Drosophila melanogaster HL04814p (slf)

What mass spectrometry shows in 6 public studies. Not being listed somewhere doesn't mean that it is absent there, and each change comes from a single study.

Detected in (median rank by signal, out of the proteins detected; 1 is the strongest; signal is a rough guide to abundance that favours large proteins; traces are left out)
* larva: rank 190 of 5100 (2 studies, 180 to 200)
* head: rank 230 of 5100 (2 studies, 110 to 360)
* prepupa: rank 270 of 6900 (1 study)
* female reproductive tract: rank 170 of 1700 (1 study)
* testis: rank 3600 of 5700 (1 study)

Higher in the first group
* heterozygous dilp1 mutation vs mtDNA mutator alone — whole third instar Drosophila melanogaster larvae — 1.6-fold (n=4)
* heterozygous tim14 mutation vs mtDNA mutator alone — whole third instar Drosophila melanogaster larvae — 1.8-fold (n=4)

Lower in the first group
* POLγ exonuclease-deficient mtDNA mutator vs tamas wild-type control — whole third instar Drosophila melanogaster larvae — 1.6-fold (n=4)